## ENSRNOG00000066755, Heterogeneous nuclear ribonucleoprotein F, Rattus norvegicus [A0A8I5ZW75]

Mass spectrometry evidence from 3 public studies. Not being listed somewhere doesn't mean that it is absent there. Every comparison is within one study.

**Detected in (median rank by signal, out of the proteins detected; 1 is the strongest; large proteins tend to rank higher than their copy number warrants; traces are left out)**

  cochlea — #710 of 2000 (1 study)
  R28 cells — #1300 of 4200 (1 study)
  bone marrow mesenchymal stromal cells — #4700 of 7300 (1 study)